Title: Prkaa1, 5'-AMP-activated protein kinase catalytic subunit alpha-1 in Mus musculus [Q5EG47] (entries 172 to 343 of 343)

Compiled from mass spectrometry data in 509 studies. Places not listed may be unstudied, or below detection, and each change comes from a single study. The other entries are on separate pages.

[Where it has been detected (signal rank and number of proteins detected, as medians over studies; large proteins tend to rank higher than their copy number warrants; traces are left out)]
• NCU10K cells  #1900 of 3600 (1 study)
• blood progenitor cells  #2900 of 8300 (1 study)
• full-grown oocytes  #1800 of 3200 (2 studies, 1200 to 2400)
• anterior presomitic mesoderm  #2800 of 7500 (1 study)
• gonadal white adipocytes  #2800 of 7600 (1 study)
• cerebral microvessels  #1500 of 2300 (1 study)
• brain endothelial cells  #2300 of 4900 (4 studies, 1800 to 2600)
• subcutaneous white adipose tissue  #2500 of 6100 (3 studies, 2000 to 3200)
• embryo  #2400 of 5400 (2 studies, 1200 to 3500)
• T cells  #2600 of 6100 (3 studies, 2400 to 2600)
• alveolar type 2 cells  #2000 of 3700 (1 study)
• femur  #2600 of 6200 (1 study)
• neural stem cells  #2700 of 6500 (2 studies, 2300 to 3100)
• hematopoietic progenitor cells  #2700 of 6600 (1 study)
• KPK cells  #2000 of 3700 (1 study)
• superior mesenteric artery  #1700 of 2400 (1 study)
• Hoxb8-derived neutrophils  #2100 of 3900 (1 study)
• GT1-7 cells  #2100 of 3700 (1 study)
• blastocyst  #2300 of 4400 (3 studies, 930 to 2900)
• ovary  #2800 of 6900 (2 studies, 2200 to 3400)
• neural retina  #2700 of 6200 (2 studies, 2400 to 3000)
• granulosa cells  #1900 of 3200 (1 study)
• hippocampus  #2400 of 5000 (26 studies, middle half 2100 to 2800)
• astrocytes  #2700 of 6400 (2 studies, 1800 to 3700)
• posterior presomitic mesoderm  #2900 of 7400 (1 study)
• intestine  #3000 of 7600 (3 studies, 2400 to 3400)
• brain  #2700 of 6000 (26 studies, middle half 2400 to 3300)
• colon (Mus musculus with Citrobacter rodentium)  #2400 of 4700 (1 study)
• KP-1 cells  #2100 of 3600 (1 study)
• cardiomyocytes  #2600 of 5800 (2 studies, 2500 to 2800)
• cortical cultures (Mus musculus with Human alphaherpesvirus 1)  #2200 of 4100 (1 study)
• pluripotent stem cells  #2900 of 7000 (1 study)
• bone marrow-derived dendritic cells  #2000 of 3200 (1 study)
• right atrium  #2600 of 5500 (2 studies, 2200 to 3000)
• lung tumor  #2600 of 5500 (1 study)
• paw skin  #2900 of 6900 (2 studies, 2600 to 3300)
• left atrium  #2600 of 5300 (2 studies, 2300 to 2900)
• striatum  #2800 of 6100 (6 studies, 2000 to 3100)
• frontal cortex  #2600 of 5400 (2 studies, 1800 to 3500)
• pancreas  #3100 of 7400 (2 studies, 2700 to 3500)
• bone marrow monocytes  #2300 of 4100 (1 study)
• kidney  #2800 of 5900 (15 studies, middle half 2500 to 3600)
• T-cell blasts  #2400 of 4100 (1 study)
• osteoclasts  #2200 of 3400 (1 study)
• sublingual gland  #2300 of 3900 (1 study)
• right ventricle  #2600 of 4900 (3 studies, 2600 to 3400)
• spinal cord neural stem cells  #2700 of 5400 (1 study)
• gonadal adipose tissue  #3000 of 6400 (1 study)
• submandibular gland  #2300 of 3900 (1 study)
• embryonic stem cells  #2700 of 5300 (18 studies, middle half 2600 to 3100)
• left ventricle  #2600 of 4800 (4 studies, 1600 to 3500)
• pre-B cells  #2100 of 3100 (1 study)
• Paneth cells  #2600 of 4600 (1 study)
• Paneth cells (Mus musculus with Salmonella enterica)  #2600 of 4600 (1 study)
• colon epithelium (Mus musculus with Citrobacter rodentium)  #3100 of 6300 (1 study)
• heart  #2700 of 4900 (12 studies, middle half 2000 to 3100)
• liver  #3000 of 5900 (36 studies, middle half 2600 to 3600)
• hypothalamus  #3100 of 6300 (3 studies, 2600 to 4100)
• prefrontal cortex  #3000 of 5600 (4 studies, 2900 to 3500)
• bone marrow pro/pre-B cells  #2600 of 4200 (1 study)
• IMG microglial cells  #3500 of 7700 (2 studies, 3400 to 3600)
• nucleus accumbens  #2900 of 5400 (1 study)
• embryonic cerebral cortex  #3200 of 6200 (2 studies, 3100 to 3200)
• circle of Willis  #2500 of 4000 (1 study)
• BV-2 cells  #3200 of 6200 (3 studies, 3000 to 3400)
• activated splenocytes  #2900 of 5000 (1 study)
• spermatogonia  #3500 of 7300 (1 study)
• neocortex  #2900 of 5100 (1 study)
• hepatocytes  #3400 of 7100 (2 studies, 2400 to 4500)
• E0771 cells  #3100 of 6000 (1 study)
• soleus muscle  #2900 of 4900 (4 studies, 2200 to 3200)
• head  #3100 of 5800 (1 study)
• quadriceps muscle  #2700 of 4200 (2 studies, 2100 to 3200)
• gastruloids  #2900 of 5000 (1 study)
• skeletal muscle  #2600 of 3800 (7 studies, 1600 to 3400)
• cortico-hippocampal neurons  #2600 of 3800 (1 study)
• retina  #3100 of 5400 (6 studies, 1900 to 3900)
• peritoneal mast cells  #2900 of 4700 (1 study)
• mini-oocytes  #3300 of 6000 (1 study)
• testis  #3900 of 8400 (3 studies, 3800 to 4800)
• round spermatids  #3400 of 6100 (2 studies, 3300 to 3500)
• cerebral cortex  #3500 of 6800 (7 studies, 2500 to 4500)
• cortical cultures  #2800 of 4200 (1 study)
• cortical neurons (Mus musculus with West Nile virus)  #3100 of 4800 (1 study)
• spermatocytes  #3800 of 7000 (1 study)
• peritoneal exudate cells  #3300 of 4700 (1 study)
• CGR8 cells  #3800 of 6000 (1 study)
• spinal cord stem cell cultures  #3400 of 4900 (1 study)
• kidney tubules  #4100 of 6600 (1 study)
• primary neurons  #5100 of 9200 (1 study)

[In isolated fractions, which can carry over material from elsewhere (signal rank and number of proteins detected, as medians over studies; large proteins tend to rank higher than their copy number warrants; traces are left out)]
• brain and spinal cord, myelin  #150 of 4400 (1 study)
• C2C12 cells, cytoplasm  #880 of 6900 (1 study)
• bone marrow neutrophils, neutrophil extracellular traps  #940 of 4600 (1 study)
• bone marrow neutrophils, neutrophil extracellular traps (Mus musculus with SFTS virus)  #1000 of 4200 (1 study)
• bone marrow, cytoplasm  #1500 of 7300 (1 study)
• heart left ventricle, soluble fraction  #1400 of 5500 (1 study)
• small intestinal epithelial cells, cytosol  #1400 of 4900 (1 study)
• lung, nuclear extract  #1900 of 7400 (1 study)
• brain microvessels, microvascular fragments  #2200 of 9100 (1 study)

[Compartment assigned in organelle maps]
• actin cytoskeleton  E14TG2a cells

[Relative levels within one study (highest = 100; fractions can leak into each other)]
• cultured microglia 100, microglia 59, BV-2 cells 36
• liver 100, kidney 38, brain 27
• spleen 100, bone marrow 88, lung 68, large intestine 61, down to skeletal muscle 28
• fractions of neural stem cells: whole 100, cytosol 99, nucleus 44
• fractions of 4T1 cells: small extracellular vesicles 100, large extracellular vesicles 84, blebbisomes 70, 2800 g pellet 39, down to motile vesicles 34

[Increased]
• MYCi361 vs untreated, both activated — primary B cells from mouse lymph nodes — 1.7-fold (n=3)
• TLR9 ligand added vs none, in Rock1 knockout B cells stimulated with anti-IgM and anti-CD40 — splenic CD23+ B cells from mice, purified and stimulated in vitro — 1.3-fold (n=4)
• mTOR inhibitor (5 days) vs normal E4.5 — single pre-implantation mouse embryos — 1.5-fold (n=4)
• day 4 neutrophils vs day 0 progenitors, control cells — neutrophils differentiated from mouse Hoxb8 cells for 4 days vs mouse Hoxb8 cell-derived progenitors, before differentiation — 2.5-fold (n=3)
• unilateral ureteral obstruction vs sham operation — kidney of adult mice — 3.2-fold (n=5)
• hepatocyte-specific Atg7 knockout vs control — cytoplasmic fraction of livers from 3-month-old C57BL/6 mice — 2.9-fold
• HCC recurrence vs no recurrence — distant normal liver tissue of mice with hepatocellular carcinoma — 1.6-fold (n=7)
• day 21 vs day 7 of osteogenic differentiation — matrix vesicles isolated from extracellular matrix of MC3T3-E1 mouse osteoblast cultures — 2.2-fold (n=3)
• postnatal day 15 vs day 10 — oocytes isolated from mouse ovaries — 1.6-fold (n=6)

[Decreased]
• activated vs naive — primary B cells from mouse lymph nodes — 2.7-fold (n=3)
• anti-CD40 + IL-4 (40 h) vs naive — B cells purified from lymph nodes of adult C57BL/6 mice — 2-fold (n=3)
• anti-IgM (40 h) vs naive — B cells purified from lymph nodes of adult C57BL/6 mice — 2.2-fold (n=3)
• anti-IgM + anti-CD40 (40 h) vs naive — B cells purified from lymph nodes of adult C57BL/6 mice — 2.6-fold (n=3)
• anti-IgM + anti-CD40 + IL-4 (40 h) vs naive — B cells purified from lymph nodes of adult C57BL/6 mice — 3.6-fold (n=3)
• anti-IgM + IL-4 (40 h) vs naive — B cells purified from lymph nodes of adult C57BL/6 mice — 3.6-fold (n=3)
• high-fat diet vs normal chow diet — interscapular brown adipose tissue of mice — 1.5-fold (n=4)
• CD3/CD28 stimulation for 48 h vs not stimulated, Foxk1 knockout — CD8+ T cells from wild-type mice — 1.9-fold (n=4)
• wild-type C. rodentium-attached cells (6 dpi) vs uninfected — EpCAM+ colonic epithelial cells sorted from distal colon of C57BL/6 mice — 1.4-fold (n=3)
• CRM12 C. rodentium-attached cells (6 dpi) vs uninfected — EpCAM+ colonic epithelial cells sorted from distal colon of C57BL/6 mice — 1.6-fold (n=3)
• 4F mini-oocytes (day 21) vs in vivo fully grown oocytes — oocyte-like cells (mini-oocytes) induced in culture from mouse embryonic stem cells vs fully grown oocytes collected from ovaries of mice — 1.6-fold (n=3)
• valinomycin vs vehicle — mouse NIH-3T3 fibroblasts — 2-fold (n=3)

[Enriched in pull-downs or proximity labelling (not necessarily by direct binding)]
• Twinkle-K320E-APEX2 vs empty vector — APEX2 proximity-labelling streptavidin pull-downs from mouse C2C12 myoblasts — quantified only in K320E-APEX2 (n=3)
• AMPK-alpha pull-down vs normal IgG pull-down, after sham injury — immunoprecipitates from lysed sciatic dorsal root ganglia of adult mice — 73-fold (n=2)
• AMPK-alpha pull-down vs normal IgG pull-down, after sciatic nerve axotomy — immunoprecipitates from lysed sciatic dorsal root ganglia of adult mice — 23-fold (n=2)

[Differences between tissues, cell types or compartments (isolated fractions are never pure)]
• MoVes vs small EVs — extracellular vesicles from mouse 4T1 breast cancer cells — 2.7-fold lower (n=3)
• MoVes vs large EVs — extracellular vesicles from mouse 4T1 breast cancer cells — 2.9-fold lower (n=3)
• isolated brain endothelial cells vs full brain tissue — Mus musculus — 1.9-fold higher (n=4)
• BFP-positive vs reporter-negative cells — FACS-sorted cells from mouse embryonic stem cell-derived gastruloids — 1.6-fold higher (n=3)
• kidney vs brain — Mus musculus — 1.4-fold higher (n=2)
• liver vs brain — Mus musculus — 3.6-fold higher (n=2)
• lung vs kidney — Mus musculus — quantified only in lung (n=3)
• lung vs liver, ZT7 — Mus musculus nuclear extract — 2.5-fold higher (n=3)
• nucleus vs whole cell input — mouse neural stem cells — 2.3-fold lower (n=4)
• nucleus vs cytosol — mouse neural stem cells — 2.3-fold lower (n=4)
• podocytes vs endothelial cells — Mus musculus — 1.6-fold lower (n=5)
• TIS vs parental cell lysate — Mus musculus T-cell blasts — 5.8-fold higher (n=3)
• TIS vs parental cell lysate — Mus musculus T-cell blasts — 4.6-fold higher (n=3)
• thymus vs spleen — Mus musculus — 2.2-fold lower (n=3)

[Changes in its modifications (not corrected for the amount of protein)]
• S356 phosphorylation (Q5EG47): insulin stimulation vs no insulin, both untreated — 3T3-L1 adipocytes differentiated in culture from fibroblasts — 2.7-fold higher (n=4)
• S356 phosphorylation (Q5EG47): insulin (100 nM, 10 min) vs no insulin, in dexamethasone-treated cells — mouse 3T3-L1 adipocytes differentiated in culture — 3.2-fold higher (n=4)
• S356 phosphorylation (Q5EG47): insulin (100 nM, 10 min) vs no insulin, in antimycin A-treated cells — mouse 3T3-L1 adipocytes differentiated in culture — 2.3-fold higher (n=4)
• S356 phosphorylation (Q5EG47): long-acting glucagon analogue vs vehicle, chow diet — liver of mice — 2.8-fold higher (n=4)
• S360 phosphorylation (Q5EG47): insulin (100 nM, 10 min) vs no insulin, in control cells — mouse 3T3-L1 adipocytes differentiated in culture — 3.7-fold higher (n=6)
• S360 phosphorylation (Q5EG47): insulin (100 nM, 10 min) vs no insulin, in dexamethasone-treated cells — mouse 3T3-L1 adipocytes differentiated in culture — 3.8-fold higher (n=4)
• S360 phosphorylation (Q5EG47): TNF vs untreated, both insulin-stimulated — mouse 3T3-L1 adipocytes differentiated in culture — 4.3-fold lower (n=4)
• S486 phosphorylation (Q5EG47): etoposide (0.5 µM, 4 h) vs untreated — mouse embryonic stem cells grown in SILAC medium — 1.5-fold higher (n=2)
• S496 phosphorylation (Q5EG47): insulin stimulation vs no insulin, both untreated — 3T3-L1 adipocytes differentiated in culture from fibroblasts — 4.8-fold higher (n=4)
• S496 phosphorylation (Q5EG47): insulin (100 nM, 10 min) vs no insulin, in control cells — mouse 3T3-L1 adipocytes differentiated in culture — 7.5-fold higher (n=6)
• S496 phosphorylation (Q5EG47): insulin (100 nM, 10 min) vs no insulin, in chronic insulin-treated cells — mouse 3T3-L1 adipocytes differentiated in culture — 3.5-fold higher (n=4)
• S496 phosphorylation (Q5EG47): insulin (100 nM, 10 min) vs no insulin, in dexamethasone-treated cells — mouse 3T3-L1 adipocytes differentiated in culture — 3.2-fold higher (n=4)
• S496 phosphorylation (Q5EG47): insulin (100 nM, 10 min) vs no insulin, in TNF-treated cells — mouse 3T3-L1 adipocytes differentiated in culture — 7.5-fold higher (n=4); this study has 5 more such comparisons
• S496 phosphorylation (Q5EG47): long-acting glucagon analogue vs vehicle, chow diet — liver of mice — 1.6-fold higher (n=4)
• S496 phosphorylation (Q5EG47): Fgfr2 lacking exon 18 fused to Bicc1 vs full-length Fgfr2 fused to Bicc1 — mouse NMuMG mammary epithelial cells stably expressing the indicated construct — 1.5-fold higher (n=3)
• S496 phosphorylation (Q5EG47): norepinephrine (30 min) vs untreated — isolated pancreatic islets of mice — 1.4-fold lower (n=3)
• S498 phosphorylation (Q5EG47): 32 °C vs 37 °C, both in 350 mOsm/l medium — quiescent primary lung fibroblasts from mice, grown to confluence in culture — 3.3-fold lower (n=2)
• S498 phosphorylation (Q5EG47): norepinephrine (30 min) vs untreated — isolated pancreatic islets of mice — 1.3-fold lower (n=3)
• S524 phosphorylation (Q5EG47): TNF vs untreated, both insulin-stimulated — mouse 3T3-L1 adipocytes differentiated in culture — 16-fold lower (n=4)
• S524 phosphorylation (Q5EG47): human ULK1 re-expression vs vector control, both starved in HBSS — ULK1/ULK2 double knockout mouse embryonic fibroblasts — 12-fold higher (n=5)
• S524 and/or S527 phosphorylation (Q5EG47): 450 mOsm/l medium vs 350 mOsm/l control, both at 37 °C — quiescent primary lung fibroblasts from mice, grown to confluence in culture — 1.4-fold higher (n=2)
• S524 and/or S527 phosphorylation (Q5EG47): 32 °C vs 37 °C, both in 350 mOsm/l medium — quiescent primary lung fibroblasts from mice, grown to confluence in culture — 1.4-fold higher (n=2)
• T355 phosphorylation (Q5EG47): insulin (100 nM, 10 min) vs no insulin, in control cells — mouse 3T3-L1 adipocytes differentiated in culture — 2.7-fold higher (n=6)
• T368 phosphorylation (Q5EG47): insulin (100 nM, 10 min) vs no insulin, in TNF-treated cells — mouse 3T3-L1 adipocytes differentiated in culture — 4.6-fold higher (n=4)
• T368 phosphorylation (Q5EG47): TNF vs untreated, both unstimulated — mouse 3T3-L1 adipocytes differentiated in culture — 3.4-fold lower (n=4)
• T488 phosphorylation (Q5EG47): dexamethasone vs untreated, both insulin-stimulated — mouse 3T3-L1 adipocytes differentiated in culture — 3.7-fold lower (n=4)
• T488 phosphorylation (Q5EG47): dexamethasone vs untreated, both unstimulated — mouse 3T3-L1 adipocytes differentiated in culture — 2.1-fold lower (n=4)
• T490 phosphorylation (Q5EG47): etoposide (0.5 µM, 4 h) vs untreated — mouse embryonic stem cells grown in SILAC medium — 1.6-fold higher (n=2)
• Y352 phosphorylation (Q5EG47): insulin (100 nM, 10 min) vs no insulin, in dexamethasone-treated cells — mouse 3T3-L1 adipocytes differentiated in culture — 2.9-fold higher (n=4)